== Proteome of mouse 1-cell embryos (zygotes) (1 to 255 of 1533) ==

Fertilized mouse eggs at the 1-cell stage were collected and analysed whole after the zona pellucida was removed with acidic Tyrode's solution. At this stage the embryo relies almost entirely on proteins and mRNAs inherited from the oocyte, as its own genome is not yet broadly transcribed.

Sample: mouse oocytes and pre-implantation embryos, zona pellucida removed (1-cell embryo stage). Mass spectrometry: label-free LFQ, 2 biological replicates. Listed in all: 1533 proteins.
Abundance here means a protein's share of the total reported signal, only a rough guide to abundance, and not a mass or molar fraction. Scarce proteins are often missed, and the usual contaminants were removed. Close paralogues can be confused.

Inactive protein-arginine deiminase type-6 (Padi6): 11%; L-lactate dehydrogenase B chain (Ldhb): 11%; NACHT, LRR and PYD domains-containing protein 14 (Nlrp14): 3.7%; Ubiquitin carboxyl-terminal hydrolase isozyme L1 (Uchl1): 3.7%; NACHT, LRR and PYD domains-containing protein 5 (Nlrp5): 3.2%; Heat shock protein HSP 90-alpha (Hsp90aa1): 2.9%; Peroxiredoxin-1 (Prdx1): 2.6%; Transducin-like enhancer protein 6 (Tle6): 1.9%; Actin, cytoplasmic 2 (Actg1): 1.7%; Tubulin alpha-1C chain (Tuba1c): 1.7%; Heat shock cognate 71 kDa protein (Hspa8): 1.6%; DNA (cytosine-5)-methyltransferase 1 (Dnmt1): 1.6%; KH domain-containing protein 3 (Khdc3): 1.5%; E3 ubiquitin-protein ligase UHRF1 (Uhrf1): 1.4%; Ubiquitin-ribosomal protein eS31 fusion protein (Rps27a/Ubb/Ubc): 1.4%; Oocyte-expressed protein homolog (Ooep): 1.3%; Endoplasmin (Hsp90b1): 1.2%.
14-3-3 protein zeta/delta (Ywhaz): 1%; S-phase kinase-associated protein 1 (Skp1): 0.96%; NACHT, LRR and PYD domains-containing protein 4F (Nlrp4f): 0.95%; Pyruvate kinase PKM (Pkm): 0.91%; Tubulin beta-4B chain (Tubb4b): 0.86%; Bisphosphoglycerate mutase (Bpgm): 0.85%; Protein disulfide-isomerase A3 (Pdia3): 0.76%; Elongation factor 1-alpha 1 (Eef1a1): 0.75%; Cytosolic phospholipase A2 gamma (Pla2g4c): 0.73%; Peroxiredoxin-2 (Prdx2): 0.65%; Peroxisomal trans-2-enoyl-CoA reductase (Pecr): 0.64%; Clathrin heavy chain 1 (Cltc): 0.63%; Glucose-6-phosphate 1-dehydrogenase X (G6pdx): 0.62%; Endoplasmic reticulum chaperone BiP (Hspa5): 0.58%; Aldo-keto reductase family 1 member B1 (Akr1b1): 0.56%; Cofilin-1 (Cfl1): 0.55%; Nucleoplasmin-2 (Npm2): 0.52%.
Peroxiredoxin-4 (Prdx4): 0.46%; Phosphatidylethanolamine-binding protein 1 (Pebp1): 0.44%; Aldehyde dehydrogenase, mitochondrial (Aldh2): 0.44%; Inactive 2'-5' oligoadenylate synthetase 1C (Oas1c): 0.4%; Superoxide dismutase [Cu-Zn] (Sod1): 0.4%; Spindlin-1 (Spin1): 0.4%; Radixin (Rdx): 0.39%; Glyceraldehyde-3-phosphate dehydrogenase (Gapdh): 0.37%; ADP-sugar pyrophosphatase (Nudt5): 0.35%; 14-3-3 protein gamma (Ywhag): 0.35%; Glycogenin-1 (Gyg1): 0.34%; Annexin A7 (Anxa7): 0.34%; Peptidyl-prolyl cis-trans isomerase A (Ppia): 0.33%; NACHT, LRR and PYD domains-containing protein 9B (Nlrp9b): 0.33%; DNA damage-binding protein 1 (Ddb1): 0.32%; Zinc finger BED domain-containing protein 3 (Zbed3): 0.32%; Ubiquitin-conjugating enzyme E2 D3 (Ube2d3): 0.32%.
Creatine kinase B-type (Ckb): 0.31%; Lysophospholipase D GDPD1 (Gdpd1): 0.29%; Cullin-1 (Cul1): 0.29%; Lambda-crystallin homolog (Cryl1): 0.29%; Phosphatidylinositol-3,5-bisphosphate 3-phosphatase MTMR14 (Mtmr14): 0.29%; 60 kDa heat shock protein, mitochondrial (Hspd1): 0.28%; Glutathione S-transferase Mu 5 (Gstm5): 0.28%; Calreticulin (Calr): 0.27%; Rab GDP dissociation inhibitor beta (Gdi2): 0.25%; Inactive 2'-5'-oligoadenylate synthase 1D (Oas1d): 0.25%; Ubiquitin-like modifier-activating enzyme 1 (Uba1): 0.24%; GTP-binding nuclear protein Ran (Ran): 0.23%; Ras-related protein Rab-14 (Rab14): 0.23%; Alpha-aminoadipic semialdehyde dehydrogenase (Aldh7a1): 0.22%; 4-trimethylaminobutyraldehyde dehydrogenase (Aldh9a1): 0.22%; Elongation factor 2 (Eef2): 0.21%; Fructose-bisphosphate aldolase A (Aldoa): 0.21%.
Tubulin beta-2A chain (Tubb2a): 0.2%; Major vault protein (Mvp): 0.2%; Protein disulfide-isomerase (P4hb): 0.2%; Peroxiredoxin-5, mitochondrial (Prdx5): 0.2%; 14-3-3 protein epsilon (Ywhae): 0.18%; Myosin-9 (Myh9): 0.18%; ATP synthase F(1) complex catalytic subunit beta, mitochondrial (Atp5f1b): 0.18%; Malate dehydrogenase, mitochondrial (Mdh2): 0.18%; ATP synthase F(1) complex subunit alpha, mitochondrial (Atp5f1a): 0.18%; Gamma-glutamylcyclotransferase (Ggct): 0.17%; Transitional endoplasmic reticulum ATPase (Vcp): 0.17%; 10 kDa heat shock protein, mitochondrial (Hspe1): 0.16%; Heat shock protein 105 kDa (Hsph1): 0.16%; Heat shock protein HSP 90-beta (Hsp90ab1): 0.16%; Programmed cell death 6-interacting protein (Pdcd6ip): 0.16%; 14-3-3 protein theta (Ywhaq): 0.16%; Eukaryotic initiation factor 4A-I (Eif4a1): 0.16%.
Ras-related protein Rab-11B (Rab11b/Rab11a): 0.15%; Cofilin-2 (Cfl2): 0.15%; Ras-related protein Rab-1A (Rab1a): 0.15%; Aldo-keto reductase family 1 member A1 (Akr1a1): 0.15%; NACHT, LRR and PYD domains-containing protein 4A (Nlrp4a): 0.14%; Glutathione S-transferase A4 (Gsta4): 0.14%; Cullin-associated NEDD8-dissociated protein 1 (Cand1): 0.14%; Peroxisomal N(1)-acetyl-spermine/spermidine oxidase (Paox): 0.12%; Non-selective voltage-gated ion channel VDAC3 (Vdac3): 0.12%; Alpha-enolase (Eno1): 0.12%; Stress-induced-phosphoprotein 1 (Stip1): 0.12%; Proteasome adapter and scaffold protein ECM29 (Ecpas): 0.12%; Profilin-1 (Pfn1): 0.11%; Acetyl-CoA acetyltransferase, mitochondrial (Acat1): 0.11%; E3 ubiquitin-protein ligase MARCHF5 (Marchf5): 0.11%; Bcl-2-like protein 10 (Bcl2l10): 0.11%; Alpha-aminoadipic semialdehyde synthase, mitochondrial (Aass): 0.11%.
Phospholipase A-2-activating protein (Plaa): 0.11%; NACHT, LRR and PYD domains-containing protein 4B (Nlrp4b): 0.11%; Plastin-2 (Lcp1): 0.11%; Heat shock 70 kDa protein 4 (Hspa4): 0.11%; ADP/ATP translocase 2 (Slc25a5): 0.11%; Hsc70-interacting protein (St13): 0.1%; Vesicle-fusing ATPase (Nsf): 0.1%; Ras-related protein Rab-7a (Rab7a): 0.098%; Protein SGT1 homolog (Sugt1): 0.097%; Annexin A6 (Anxa6): 0.097%; L-lactate dehydrogenase C chain (Ldhc): 0.097%; Adenylosuccinate synthetase isozyme 2 (Adss2): 0.096%; Ras-related protein Rab-6A (Rab6a/Rab6b): 0.095%; Ras-related protein Rab-3D (Rab3d): 0.094%; 2-oxoglutarate dehydrogenase complex component E1 (Ogdh): 0.093%; Translationally-controlled tumor protein (Tpt1): 0.093%; Filamin-B (Flnb): 0.092%.
Ras-related protein Rab-2A (Rab2a): 0.092%; Hypoxia up-regulated protein 1 (Hyou1): 0.089%; Ubiquitin thioesterase OTUB1 (Otub1): 0.089%; ATP-dependent RNA helicase DDX19A (Ddx19a): 0.088%; Rho GDP-dissociation inhibitor 1 (Arhgdia): 0.088%; Destrin (Dstn): 0.088%; Dihydrolipoyl dehydrogenase, mitochondrial (Dld): 0.088%; Protein disulfide-isomerase A6 (Pdia6): 0.087%; Importin subunit beta-1 (Kpnb1): 0.086%; Y-box-binding protein 2 (Ybx2): 0.085%; Protein NipSnap homolog 2 (Nipsnap2): 0.082%; GDP-mannose 4,6 dehydratase (Gmds): 0.081%; RUN and FYVE domain-containing protein 1 (Rufy1): 0.081%; Probable ATP-dependent RNA helicase DDX6 (Ddx6): 0.079%; Protein disulfide-isomerase A4 (Pdia4): 0.078%; Prohibitin 1 (Phb1): 0.077%; Alpha-actinin-4 (Actn4): 0.077%.
Kelch repeat and BTB domain-containing protein 8 (Kbtbd8): 0.077%; Acylamino-acid-releasing enzyme (Apeh): 0.077%; Inositol oxygenase (Miox): 0.075%; T-complex protein 1 subunit beta (Cct2): 0.073%; Mitochondrial import receptor subunit TOM34 (Tomm34): 0.073%; Developmental pluripotency-associated protein 5A (Dppa5a): 0.073%; Transketolase (Tkt): 0.072%; Stress-70 protein, mitochondrial (Hspa9): 0.072%; Ubiquitin carboxyl-terminal hydrolase 9X (Usp9x): 0.071%; Nucleosome assembly protein 1-like 4 (Nap1l4): 0.07%; Glutathione S-transferase 3, mitochondrial (Mgst3): 0.07%; Guanine deaminase (Gda): 0.07%; Vesicle-associated membrane protein-associated protein A (Vapa): 0.07%; Adenylate kinase 4, mitochondrial (Ak4): 0.069%; Phosphoglycerate kinase 1 (Pgk1): 0.069%; Transmembrane protein 14C (Tmem14c): 0.069%; WD repeat-containing protein 1 (Wdr1): 0.068%.
Ras-related protein Rab-21 (Rab21): 0.068%; Insulin-like growth factor 2 mRNA-binding protein 2 (Igf2bp2): 0.068%; Fatty acid-binding protein 5 (Fabp5): 0.067%; Dynein light chain 2, cytoplasmic (Dynll2): 0.067%; COP9 signalosome complex subunit 4 (Cops4): 0.066%; Elongin-C (Eloc): 0.066%; T-complex protein 1 subunit alpha (Tcp1): 0.065%; Ubiquitin-conjugating enzyme E2 K (Ube2k): 0.065%; Early endosome antigen 1 (Eea1): 0.064%; Dephospho-CoA kinase domain-containing protein (Dcakd): 0.063%; ADP-ribosylation factor 1 (Arf1/Arf3/Arf2): 0.063%; Cytoplasmic dynein 1 heavy chain 1 (Dync1h1): 0.063%; F-box/WD repeat-containing protein 15 (Fbxw15): 0.062%; Nuclear migration protein nudC (Nudc): 0.062%; T-complex protein 1 subunit theta (Cct8): 0.06%; Glutaredoxin-1 (Glrx): 0.06%; Coatomer subunit alpha (Copa): 0.06%.
T-complex protein 1 subunit zeta (Cct6a): 0.059%; CDP-diacylglycerol--glycerol-3-phosphate 3-phosphatidyltransferase, mitochondrial (Pgs1): 0.059%; 26S proteasome non-ATPase regulatory subunit 5 (Psmd5): 0.058%; Prohibitin-2 (Phb2): 0.058%; Elongin-B (Elob): 0.057%; Peroxisomal acyl-coenzyme A oxidase 3 (Acox3): 0.057%; COP9 signalosome complex subunit 7a (Cops7a): 0.056%; T-complex protein 1 subunit gamma (Cct3): 0.056%; Peptidyl-prolyl cis-trans isomerase B (Ppib): 0.055%; Zona pellucida sperm-binding protein 2 (Zp2): 0.054%; Elongation factor 1-gamma (Eef1g): 0.054%; Arginase-2, mitochondrial (Arg2): 0.053%; Mitotic checkpoint serine/threonine-protein kinase BUB1 beta (Bub1b): 0.053%; T-complex protein 1 subunit epsilon (Cct5): 0.053%; E3 ubiquitin-protein ligase RNF114 (Rnf114): 0.052%; T-complex protein 1 subunit delta (Cct4): 0.052%; T-complex protein 1 subunit eta (Cct7): 0.052%.
MICOS complex subunit Mic60 (Immt): 0.051%; Parkinson disease protein 7 homolog (Park7): 0.051%; Protein LSM14 homolog B (Lsm14b): 0.051%; Isocitrate dehydrogenase [NAD] subunit alpha, mitochondrial (Idh3a): 0.05%; TBC1 domain family member 15 (Tbc1d15): 0.05%; Importin subunit alpha-1 (Kpna2): 0.05%; Plastin-1 (Pls1): 0.049%; NACHT, LRR and PYD domains-containing protein 9A (Nlrp9a): 0.049%; Programmed cell death protein 5 (Pdcd5): 0.049%; ADP-ribosylation factor-like protein 8B (Arl8b): 0.048%; EZH inhibitory protein (Ezhip): 0.048%; Lon protease homolog, mitochondrial (Lonp1): 0.048%; Dynamin-1-like protein (Dnm1l): 0.047%; Cytochrome c, somatic (Cycs): 0.047%; Glucose-6-phosphate isomerase (Gpi): 0.047%; NEDD8-conjugating enzyme Ubc12 (Ube2m): 0.046%; Cytochrome c oxidase subunit 4 isoform 1, mitochondrial (Cox4i1): 0.046%.
Zona pellucida sperm-binding protein 3 (Zp3): 0.046%; Glutathione S-transferase P 1 (Gstp1/Gstp2): 0.045%; Thimet oligopeptidase (Thop1): 0.045%; Myosin-11 (Myh11): 0.045%; Tubulin alpha-4A chain (Tuba4a): 0.044%; Myosin light polypeptide 6 (Myl6): 0.044%; 14-3-3 protein eta (Ywhah): 0.044%; Histone H4 (H4c1): 0.043%; 14-3-3 protein beta/alpha (Ywhab): 0.043%; Cullin-4B (Cul4b): 0.041%; Malate dehydrogenase, cytoplasmic (Mdh1): 0.041%; Vesicle-associated membrane protein 7 (Vamp7): 0.041%; Enoyl-[acyl-carrier-protein] reductase, mitochondrial (Mecr): 0.041%; Triosephosphate isomerase (Tpi1): 0.041%; ATP-dependent RNA helicase DDX3X (Ddx3x/D1Pas1): 0.041%; 26S proteasome non-ATPase regulatory subunit 9 (Psmd9): 0.041%; Coatomer subunit beta (Copb1): 0.04%.
Tubulin beta-6 chain (Tubb6): 0.04%; Activator of 90 kDa heat shock protein ATPase homolog 1 (Ahsa1): 0.04%; Coiled-coil-helix-coiled-coil-helix domain-containing protein 2 (Chchd2): 0.04%; Histone H2A type 1-F (Hist1h2af/H2ac12/H2ac15/…): 0.04%; Proliferating cell nuclear antigen (Pcna): 0.039%; Eukaryotic translation initiation factor 5A-1 (Eif5a): 0.039%; Calcium-regulated heat stable protein 1 (Carhsp1): 0.039%; DnaJ homolog subfamily A member 2 (Dnaja2): 0.039%; Glucosamine-6-phosphate deaminase 2 (Gnpda2): 0.039%; Peroxisomal multifunctional enzyme type 2 (Hsd17b4): 0.039%; AP-1 complex subunit beta-1 (Ap1b1): 0.038%; ADP/ATP translocase 4 (Slc25a31): 0.038%; Transforming acidic coiled-coil-containing protein 3 (Tacc3): 0.038%; Calmodulin-3 (Calm3/Calm2/Calm1/…): 0.038%; Inosine-5'-monophosphate dehydrogenase 2 (Impdh2): 0.038%; Coatomer subunit beta' (Copb2): 0.037%; COP9 signalosome complex subunit 3 (Cops3): 0.037%.
Aflatoxin B1 aldehyde reductase member 2 (Akr7a2): 0.037%; Actin-related protein 2/3 complex subunit 4 (Arpc4): 0.037%; V-type proton ATPase catalytic subunit A (Atp6v1a): 0.037%; Laminin subunit beta-1 (Lamb1): 0.036%; ATP synthase peripheral stalk subunit OSCP, mitochondrial (Atp5po): 0.036%; Citrate synthase, mitochondrial (Cs): 0.036%; Small ribosomal subunit protein uS3 (Rps3): 0.036%; Rhophilin-2 (Rhpn2): 0.036%; Ras-related C3 botulinum toxin substrate 1 (Rac1/Rac2/Rac3): 0.035%; CDGSH iron-sulfur domain-containing protein 1 (Cisd1): 0.035%; Ras-related protein Rab-5C (Rab5c): 0.035%; Tubulin beta-5 chain (Tubb5): 0.035%; Poly(rC)-binding protein 1 (Pcbp1): 0.035%; COP9 signalosome complex subunit 1 (Gps1): 0.035%; Astacin-like metalloendopeptidase (Astl): 0.035%; Thioredoxin reductase 1, cytoplasmic (Txnrd1): 0.034%; Tubulin alpha-3 chain (Tuba3a): 0.034%.

The top of the list is dominated by maternal proteins, led by Padi6 and Ldhb, with Nlrp14 and the subcortical maternal complex proteins Nlrp5, Tle6, Ooep and Khdc3 close behind. Nucleoplasmin-2, a maternal histone chaperone involved in remodelling sperm-derived and embryonic chromatin, is among the abundant proteins.